## Uncharacterized protein C57A7.06 (SPAC57A7.06) in Schizosaccharomyces pombe

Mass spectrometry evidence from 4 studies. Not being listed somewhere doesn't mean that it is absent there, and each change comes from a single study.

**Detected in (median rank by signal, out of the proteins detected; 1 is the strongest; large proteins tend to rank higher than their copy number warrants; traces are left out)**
cultured cells; #1500 of 3000 (2 studies, 1400 to 1600)

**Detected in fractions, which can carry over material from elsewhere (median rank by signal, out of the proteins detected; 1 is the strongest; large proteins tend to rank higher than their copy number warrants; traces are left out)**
cultured cells, culture medium; #460 of 2800 (1 study)

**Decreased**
Schizosaccharomyces pombe whole-cell lysates | phosphate-free medium for 4 h vs before starvation | 1.4-fold
Schizosaccharomyces pombe whole-cell lysates | phosphate-free medium for 8 h vs before starvation | 1.7-fold
Schizosaccharomyces pombe whole-cell lysates | phosphate-free medium for 12 h vs before starvation | 1.7-fold
Schizosaccharomyces pombe whole-cell lysates | phosphate-free medium for 24 h vs before starvation | 1.6-fold
culture medium of Schizosaccharomyces pombe cells grown in defined synthetic medium for 12 h | phosphate starvation for 12 h vs phosphate-replete medium | 2.1-fold (n=3)